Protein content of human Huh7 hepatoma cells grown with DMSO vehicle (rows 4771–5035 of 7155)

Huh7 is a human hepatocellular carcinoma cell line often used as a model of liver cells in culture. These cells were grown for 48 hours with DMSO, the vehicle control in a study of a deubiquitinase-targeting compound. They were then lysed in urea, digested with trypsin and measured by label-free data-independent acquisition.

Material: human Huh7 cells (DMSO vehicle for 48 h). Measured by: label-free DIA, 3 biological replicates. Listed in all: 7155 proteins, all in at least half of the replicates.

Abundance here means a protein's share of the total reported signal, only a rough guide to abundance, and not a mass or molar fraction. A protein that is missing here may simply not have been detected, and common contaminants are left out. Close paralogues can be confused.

| Rank | Symbol | Name | Abundance (ppm) |
| --- | --- | --- | --- |
| 4771 | NUDT9 | ADP-ribose pyrophosphatase, mitochondrial | 22 |
| 4772 | TAF12 | Transcription initiation factor TFIID subunit 12 | 22 |
| 4773 | NFIX | Nuclear factor 1 X-type | 22 |
| 4774 | STX8 | Syntaxin-8 | 22 |
| 4775 | RNF7 | RING-box protein 2 | 22 |
| 4776 | MOCS2 | Molybdopterin synthase catalytic subunit | 22 |
| 4777 | LRCH4 | Leucine-rich repeat and calponin homology domain-containing protein 4 | 22 |
| 4778 | NQO2 | Ribosyldihydronicotinamide dehydrogenase [quinone] | 22 |
| 4779 | CIZ1 | Cip1-interacting zinc finger protein | 22 |
| 4780 | VPS33A | Vacuolar protein sorting-associated protein 33A | 22 |
| 4781 | MINK1 | Misshapen-like kinase 1 | 22 |
| 4782 | TRIT1 | tRNA dimethylallyltransferase | 22 |
| 4783 | ISG20L2 | Interferon-stimulated 20 kDa exonuclease-like 2 | 22 |
| 4784 | PTPRG | Receptor-type tyrosine-protein phosphatase gamma | 22 |
| 4785 | IGSF8 | Immunoglobulin superfamily member 8 | 22 |
| 4786 | RSRC1 | Serine/Arginine-related protein 53 | 22 |
| 4787 | VPS52 | Vacuolar protein sorting-associated protein 52 homolog | 22 |
| 4788 | P3H3 | Prolyl 3-hydroxylase 3 | 22 |
| 4789 | GCC2 | GRIP and coiled-coil domain-containing protein 2 | 22 |
| 4790 | UNC119B | Protein unc-119 homolog B | 22 |
| 4791 | INPPL1 | Phosphatidylinositol 3,4,5-trisphosphate 5-phosphatase 2 | 22 |
| 4792 | WDTC1 | WD and tetratricopeptide repeats protein 1 | 22 |
| 4793 | TMEM106B | Transmembrane protein 106B | 22 |
| 4794 | HERC5 | E3 ISG15--protein ligase HERC5 | 22 |
| 4795 | SLC39A10 | Zinc transporter ZIP10 | 22 |
| 4796 | CAMK1 | Calcium/calmodulin-dependent protein kinase type 1 | 22 |
| 4797 | CCDC97 | Coiled-coil domain-containing protein 97 | 22 |
| 4798 | DCAF11 | DDB1- and CUL4-associated factor 11 | 22 |
| 4799 | SDHAF4 | Succinate dehydrogenase assembly factor 4, mitochondrial | 22 |
| 4800 | JUND | Transcription factor JunD | 22 |
| 4801 | FTSJ1 | tRNA (cytidine(32)/guanosine(34)-2'-O)-methyltransferase | 22 |
| 4802 | TVP23B | Golgi apparatus membrane protein TVP23 homolog B | 22 |
| 4803 | ASCC1 | Activating signal cointegrator 1 complex subunit 1 | 22 |
| 4804 | PIK3R2 | Phosphatidylinositol 3-kinase regulatory subunit beta | 22 |
| 4805 | CXXC1 | CXXC-type zinc finger protein 1 | 22 |
| 4806 | MYORG | Myogenesis-regulating glycosidase | 22 |
| 4807 | PCF11 | Pre-mRNA cleavage complex 2 protein Pcf11 | 22 |
| 4808 | PTPRE | Receptor-type tyrosine-protein phosphatase epsilon | 22 |
| 4809 | POP4 | Ribonuclease P protein subunit p29 | 22 |
| 4810 | ALG6 | Dolichyl pyrophosphate Man9GlcNAc2 alpha-1,3-glucosyltransferase | 22 |
| 4811 | PPM1D | Protein phosphatase 1D | 22 |
| 4812 | NUB1 | NEDD8 ultimate buster 1 | 22 |
| 4813 | CDCA5 | Sororin | 22 |
| 4814 | BRD8 | Bromodomain-containing protein 8 | 22 |
| 4815 | TMED1 | Transmembrane emp24 domain-containing protein 1 | 22 |
| 4816 | GTF2H4 | General transcription factor IIH subunit 4 | 22 |
| 4817 | IFIT5 | Interferon-induced protein with tetratricopeptide repeats 5 | 22 |
| 4818 | TXLNG | Gamma-taxilin | 22 |
| 4819 | WIPF3 | WAS/WASL-interacting protein family member 3 | 22 |
| 4820 | VGLL4 | Transcription cofactor vestigial-like protein 4 | 22 |
| 4821 | NFATC2IP | NFATC2-interacting protein | 22 |
| 4822 | IGSF3 | Immunoglobulin superfamily member 3 | 22 |
| 4823 | MTFR1L | Mitochondrial fission regulator 1-like | 22 |
| 4824 | SNTB1 | Beta-1-syntrophin | 22 |
| 4825 | VPS37C | Vacuolar protein sorting-associated protein 37C | 22 |
| 4826 | PHF21A | PHD finger protein 21A | 22 |
| 4827 | NEPRO | Nucleolus and neural progenitor protein | 22 |
| 4828 | MLYCD | Malonyl-CoA decarboxylase, mitochondrial | 22 |
| 4829 | RAB20 | Ras-related protein Rab-20 | 22 |
| 4830 | CRIPT | Cysteine-rich PDZ-binding protein | 22 |
| 4831 | CDA | Cytidine deaminase | 22 |
| 4832 | PLA2G4A | Cytosolic phospholipase A2 | 22 |
| 4833 | MED29 | Mediator of RNA polymerase II transcription subunit 29 | 22 |
| 4834 | GPX4 | Phospholipid hydroperoxide glutathione peroxidase GPX4 | 22 |
| 4835 | TASP1 | Threonine aspartase 1 | 22 |
| 4836 | TRMU | Mitochondrial tRNA-specific 2-thiouridylase 1 | 22 |
| 4837 | RAD51C | DNA repair protein RAD51 homolog 3 | 22 |
| 4838 | SLC9A6 | Sodium/hydrogen exchanger 6 | 22 |
| 4839 | KIF11 | Kinesin-like protein KIF11 | 22 |
| 4840 | YTHDF1 | YTH domain-containing family protein 1 | 22 |
| 4841 | BCKDHB | 2-oxoisovalerate dehydrogenase subunit beta, mitochondrial | 22 |
| 4842 | GULP1 | PTB domain-containing engulfment adapter protein 1 | 22 |
| 4843 | IFT27 | Intraflagellar transport protein 27 homolog | 22 |
| 4844 | ITM2C | Integral membrane protein 2C | 22 |
| 4845 | BRD7 | Bromodomain-containing protein 7 | 22 |
| 4846 | ANKRD28 | Serine/threonine-protein phosphatase 6 regulatory ankyrin repeat subunit A | 22 |
| 4847 | DGAT1 | Diacylglycerol O-acyltransferase 1 | 22 |
| 4848 | AAK1 | AP2-associated protein kinase 1 | 22 |
| 4849 | PPP4R1 | Serine/threonine-protein phosphatase 4 regulatory subunit 1 | 22 |
| 4850 | SYF2 | Pre-mRNA-splicing factor SYF2 | 22 |
| 4851 | ZNF687 | Zinc finger protein 687 | 22 |
| 4852 | RIOK2 | Serine/threonine-protein kinase RIO2 | 22 |
| 4853 | TTI2 | TELO2-interacting protein 2 | 22 |
| 4854 | TRPC4AP | Short transient receptor potential channel 4-associated protein | 22 |
| 4855 | MZT2B | Mitotic-spindle organizing protein 2B | 22 |
| 4856 | RNF31 | E3 ubiquitin-protein ligase RNF31 | 22 |
| 4857 | CA13 | Carbonic anhydrase 13 | 22 |
| 4858 | FOCAD | Focadhesin | 22 |
| 4859 | MAEA | E3 ubiquitin-protein transferase MAEA | 22 |
| 4860 | THBS1 | Thrombospondin-1 | 22 |
| 4861 | MAP4K3 | Mitogen-activated protein kinase kinase kinase kinase 3 | 22 |
| 4862 | TINF2 | TERF1-interacting nuclear factor 2 | 22 |
| 4863 | ACSL1 | Long-chain-fatty-acid--CoA ligase 1 | 22 |
| 4864 | MAP3K20 | Mitogen-activated protein kinase kinase kinase 20 | 22 |
| 4865 | WDR11 | WD repeat-containing protein 11 | 22 |
| 4866 | UBXN6 | UBX domain-containing protein 6 | 21 |
| 4867 | TDP1 | Tyrosyl-DNA phosphodiesterase 1 | 21 |
| 4868 | GPRIN1 | G protein-regulated inducer of neurite outgrowth 1 | 21 |
| 4869 | CDK5RAP1 | Mitochondrial tRNA methylthiotransferase CDK5RAP1 | 21 |
| 4870 | PDSS2 | All trans-polyprenyl-diphosphate synthase PDSS2 | 21 |
| 4871 | MMAB | Corrinoid adenosyltransferase MMAB | 21 |
| 4872 | NKTR | NK-tumor recognition protein | 21 |
| 4873 | ARRB1 | Beta-arrestin-1 | 21 |
| 4874 | THAP12 | 52 kDa repressor of the inhibitor of the protein kinase | 21 |
| 4875 | TMED8 | Protein TMED8 | 21 |
| 4876 | TRIP11 | Thyroid receptor-interacting protein 11 | 21 |
| 4877 | PIAS4 | E3 SUMO-protein ligase PIAS4 | 21 |
| 4878 | MMS22L | Protein MMS22-like | 21 |
| 4879 | HPS3 | BLOC-2 complex member HPS3 | 21 |
| 4880 | NARF | Nuclear prelamin A recognition factor | 21 |
| 4881 | GPC4 | Glypican-4 | 21 |
| 4882 | MAN1A2 | Mannosyl-oligosaccharide 1,2-alpha-mannosidase IB | 21 |
| 4883 | STIM2 | Stromal interaction molecule 2 | 21 |
| 4884 | ALG2 | Alpha-1,3/1,6-mannosyltransferase ALG2 | 21 |
| 4885 | GFM2 | Ribosome-releasing factor 2, mitochondrial | 21 |
| 4886 | ZKSCAN1 | Zinc finger protein with KRAB and SCAN domains 1 | 21 |
| 4887 | CRTC2 | CREB-regulated transcription coactivator 2 | 21 |
| 4888 | ZC3H18 | Zinc finger CCCH domain-containing protein 18 | 21 |
| 4889 | ELP4 | Elongator complex protein 4 | 21 |
| 4890 | FUNDC2 | FUN14 domain-containing protein 2 | 21 |
| 4891 | SRC | Proto-oncogene tyrosine-protein kinase Src | 21 |
| 4892 | PROSER2 | Proline and serine-rich protein 2 | 21 |
| 4893 | BRAP | BRCA1-associated protein | 21 |
| 4894 | ZGPAT | Zinc finger CCCH-type with G patch domain-containing protein | 21 |
| 4895 | HABP4 | Intracellular hyaluronan-binding protein 4 | 21 |
| 4896 | TTC27 | Tetratricopeptide repeat protein 27 | 21 |
| 4897 | FAM120B | Constitutive coactivator of peroxisome proliferator-activated receptor gamma | 21 |
| 4898 | PRSS8 | Prostasin | 21 |
| 4899 | ZSWIM8 | Zinc finger SWIM domain-containing protein 8 | 21 |
| 4900 | RBM47 | RNA-binding protein 47 | 21 |
| 4901 | INO80E | INO80 complex subunit E | 21 |
| 4902 | SEPHS2 | Selenide, water dikinase 2 | 21 |
| 4903 | DDR1 | Epithelial discoidin domain-containing receptor 1 | 21 |
| 4904 | MYO19 | Unconventional myosin-XIX | 21 |
| 4905 | CACNA2D2 | Voltage-dependent calcium channel subunit alpha-2/delta-2 | 21 |
| 4906 | H1-2 | Histone H1.2 | 21 |
| 4907 | ZNF148 | Zinc finger protein 148 | 21 |
| 4908 | PARL | Presenilin-associated rhomboid-like protein, mitochondrial | 21 |
| 4909 | TMEM101 | Transmembrane protein 101 | 21 |
| 4910 | ANKS1A | Ankyrin repeat and SAM domain-containing protein 1A | 21 |
| 4911 | METTL8 | tRNA N(3)-cytidine methyltransferase METTL8, mitochondrial | 21 |
| 4912 | RNF149 | E3 ubiquitin-protein ligase RNF149 | 21 |
| 4913 | FNBP4 | Formin-binding protein 4 | 21 |
| 4914 | ATE1 | Arginyl-tRNA--protein transferase 1 | 21 |
| 4915 | ZCCHC3 | Zinc finger CCHC domain-containing protein 3 | 21 |
| 4916 | RAB3D | Ras-related protein Rab-3D | 21 |
| 4917 | SBF2 | Myotubularin-related protein 13 | 21 |
| 4918 | FHIT | Bis(5'-adenosyl)-triphosphatase | 21 |
| 4919 | KLF16 | Krueppel-like factor 16 | 21 |
| 4920 | ERCC3 | General transcription and DNA repair factor IIH helicase/translocase subunit XPB | 21 |
| 4921 | ZCCHC17 | Zinc finger CCHC domain-containing protein 17 | 21 |
| 4922 | LARP1B | La-related protein 1B | 21 |
| 4923 | KCT2 | Keratinocyte-associated transmembrane protein 2 | 21 |
| 4924 | SEMA4D | Semaphorin-4D | 21 |
| 4925 | PRPF39 | Pre-mRNA-processing factor 39 | 21 |
| 4926 | CLN5 | Bis(monoacylglycero)phosphate synthase CLN5 | 21 |
| 4927 | MRE11 | Double-strand break repair protein MRE11 | 21 |
| 4928 | ARMC8 | Armadillo repeat-containing protein 8 | 21 |
| 4929 | SEPTIN3 | Neuronal-specific septin-3 | 21 |
| 4930 | SLC25A19 | Mitochondrial thiamine pyrophosphate carrier | 21 |
| 4931 | EPHB2 | Ephrin type-B receptor 2 | 21 |
| 4932 | RABEP2 | Rab GTPase-binding effector protein 2 | 21 |
| 4933 | ZNF384 | Zinc finger protein 384 | 21 |
| 4934 | SHCBP1 | SHC SH2 domain-binding protein 1 | 21 |
| 4935 | RMND1 | Required for meiotic nuclear division protein 1 homolog | 21 |
| 4936 | TMEM184B | Transmembrane protein 184B | 21 |
| 4937 | GNPDA2 | Glucosamine-6-phosphate deaminase 2 | 21 |
| 4938 | ELMO2 | Engulfment and cell motility protein 2 | 21 |
| 4939 | RIPK2 | Receptor-interacting serine/threonine-protein kinase 2 | 21 |
| 4940 | DDX11 | ATP-dependent DNA helicase DDX11 | 21 |
| 4941 | CHM | Rab proteins geranylgeranyltransferase component A 1 | 21 |
| 4942 | GTPBP3 | 5-taurinomethyluridine-[tRNA] synthase subunit GTPB3, mitochondrial | 21 |
| 4943 | WDR91 | WD repeat-containing protein 91 | 21 |
| 4944 | RREB1 | Ras-responsive element-binding protein 1 | 21 |
| 4945 | ASPSCR1 | Tether containing UBX domain for GLUT4 | 21 |
| 4946 | TEX30 | Testis-expressed protein 30 | 21 |
| 4947 | IREB2 | Iron-responsive element-binding protein 2 | 21 |
| 4948 | PAAF1 | Proteasomal ATPase-associated factor 1 | 21 |
| 4949 | PRCC | Proline-rich protein PRCC | 21 |
| 4950 | CHCHD10 | Coiled-coil-helix-coiled-coil-helix domain-containing protein 10, mitochondrial | 21 |
| 4951 | B3GALT6 | Beta-1,3-galactosyltransferase 6 | 21 |
| 4952 | EXOC8 | Exocyst complex component 8 | 21 |
| 4953 | TRIM4 | E3 ubiquitin-protein ligase TRIM4 | 21 |
| 4954 | ERICH5 | Glutamate-rich protein 5 | 21 |
| 4955 | CC2D1B | Coiled-coil and C2 domain-containing protein 1B | 21 |
| 4956 | RPAP1 | RNA polymerase II-associated protein 1 | 21 |
| 4957 | MTNAP1 | Mitochondrial nucleoid-associated protein 1 | 21 |
| 4958 | MICU1 | Calcium uptake protein 1, mitochondrial | 21 |
| 4959 | GPAT3 | Glycerol-3-phosphate acyltransferase 3 | 21 |
| 4960 | AKAP9 | A-kinase anchor protein 9 | 21 |
| 4961 | TRAF3 | TNF receptor-associated factor 3 | 21 |
| 4962 | SLC12A4 | Solute carrier family 12 member 4 | 21 |
| 4963 | CAPN5 | Calpain-5 | 21 |
| 4964 | EYA3 | Protein phosphatase EYA3 | 21 |
| 4965 | CYFIP2 | Cytoplasmic FMR1-interacting protein 2 | 21 |
| 4966 | C18orf21 | UPF0711 protein C18orf21 | 21 |
| 4967 | NOL12 | Nucleolar protein 12 | 21 |
| 4968 | FMNL2 | Formin-like protein 2 | 21 |
| 4969 | TDRD3 | Tudor domain-containing protein 3 | 21 |
| 4970 | RBPJ | Recombining binding protein suppressor of hairless | 21 |
| 4971 | RBPMS | RNA-binding protein with multiple splicing | 21 |
| 4972 | CDC37L1 | Hsp90 co-chaperone Cdc37-like 1 | 21 |
| 4973 | ITPR1 | Inositol 1,4,5-trisphosphate-gated calcium channel ITPR1 | 21 |
| 4974 | CCDC90B | Coiled-coil domain-containing protein 90B, mitochondrial | 21 |
| 4975 | MAPK9 | Mitogen-activated protein kinase 9 | 21 |
| 4976 | MARK3 | MAP/microtubule affinity-regulating kinase 3 | 20 |
| 4977 | ZNF598 | E3 ubiquitin-protein ligase ZNF598 | 20 |
| 4978 | FOXJ3 | Forkhead box protein J3 | 20 |
| 4979 | ANKRD54 | Ankyrin repeat domain-containing protein 54 | 20 |
| 4980 | SLU7 | Pre-mRNA-splicing factor SLU7 | 20 |
| 4981 | NFATC2 | Nuclear factor of activated T-cells, cytoplasmic 2 | 20 |
| 4982 | NAA38 | N-alpha-acetyltransferase 38, NatC auxiliary subunit | 20 |
| 4983 | CNNM2 | Metal transporter CNNM2 | 20 |
| 4984 | COMMD9 | COMM domain-containing protein 9 | 20 |
| 4985 | HOOK2 | Protein Hook homolog 2 | 20 |
| 4986 | PANX1 | Pannexin-1 | 20 |
| 4987 | PSMG4 | Proteasome assembly chaperone 4 | 20 |
| 4988 | H6PD | GDH/6PGL endoplasmic bifunctional protein | 20 |
| 4989 | UGCG | Ceramide glucosyltransferase | 20 |
| 4990 | CIR1 | Corepressor interacting with RBPJ 1 | 20 |
| 4991 | RSBN1 | Lysine-specific demethylase 9 | 20 |
| 4992 | CCDC9 | Coiled-coil domain-containing protein 9 | 20 |
| 4993 | RELCH | RAB11-binding protein RELCH | 20 |
| 4994 | NDUFAF1 | Complex I intermediate-associated protein 30, mitochondrial | 20 |
| 4995 | ARRB2 | Beta-arrestin-2 | 20 |
| 4996 | SBNO1 | Protein strawberry notch homolog 1 | 20 |
| 4997 | TIAM1 | Rho guanine nucleotide exchange factor TIAM1 | 20 |
| 4998 | CLDN7 | Claudin-7 | 20 |
| 4999 | STX4 | Syntaxin-4 | 20 |
| 5000 | TASOR2 | Protein TASOR 2 | 20 |
| 5001 | MUL1 | Mitochondrial ubiquitin ligase activator of NFKB 1 | 20 |
| 5002 | VIPAS39 | Spermatogenesis-defective protein 39 homolog | 20 |
| 5003 | DMAC1 | Distal membrane-arm assembly complex protein 1 | 20 |
| 5004 | DHX36 | ATP-dependent DNA/RNA helicase DHX36 | 20 |
| 5005 | KNTC1 | Kinetochore-associated protein 1 | 20 |
| 5006 | CHMP3 | Charged multivesicular body protein 3 | 20 |
| 5007 | RASA2 | Ras GTPase-activating protein 2 | 20 |
| 5008 | NEK7 | Serine/threonine-protein kinase Nek7 | 20 |
| 5009 | TARS2 | Threonine--tRNA ligase, mitochondrial | 20 |
| 5010 | EOGT | EGF domain-specific O-linked N-acetylglucosamine transferase | 20 |
| 5011 | PXMP2 | Peroxisomal membrane protein 2 | 20 |
| 5012 | TPBG | Trophoblast glycoprotein | 20 |
| 5013 | PTDSS1 | Phosphatidylserine synthase 1 | 20 |
| 5014 | YIPF3 | Protein YIPF3 | 20 |
| 5015 | SLC4A7 | Sodium bicarbonate cotransporter 3 | 20 |
| 5016 | MED31 | Mediator of RNA polymerase II transcription subunit 31 | 20 |
| 5017 | FZD1 | Frizzled-1 | 20 |
| 5018 | GMEB2 | Glucocorticoid modulatory element-binding protein 2 | 20 |
| 5019 | VPS37A | Vacuolar protein sorting-associated protein 37A | 20 |
| 5020 | DEF6 | Differentially expressed in FDCP 6 homolog | 20 |
| 5021 | TMEM209 | Transmembrane protein 209 | 20 |
| 5022 | BORCS5 | BLOC-1-related complex subunit 5 | 20 |
| 5023 | NUBPL | Iron-sulfur cluster transfer protein NUBPL | 20 |
| 5024 | UQCC4 | Ubiquinol-cytochrome c reductase complex assembly factor 4 | 20 |
| 5025 | MDK | Midkine | 20 |
| 5026 | DYRK1A | Dual specificity tyrosine-phosphorylation-regulated kinase 1A | 20 |
| 5027 | ATP6V0A2 | V-type proton ATPase 116 kDa subunit a 2 | 20 |
| 5028 | MED28 | Mediator of RNA polymerase II transcription subunit 28 | 20 |
| 5029 | SUZ12 | Polycomb protein SUZ12 | 20 |
| 5030 | MGAT2 | Alpha-1,6-mannosyl-glycoprotein 2-beta-N-acetylglucosaminyltransferase | 20 |
| 5031 | TELO2 | Telomere length regulation protein TEL2 homolog | 20 |
| 5032 | ANK3 | Ankyrin-3 | 20 |
| 5033 | ZDHHC6 | Palmitoyltransferase ZDHHC6 | 20 |
| 5034 | MICB | MHC class I polypeptide-related sequence B | 20 |
| 5035 | L3MBTL2 | Lethal(3)malignant brain tumor-like protein 2 | 20 |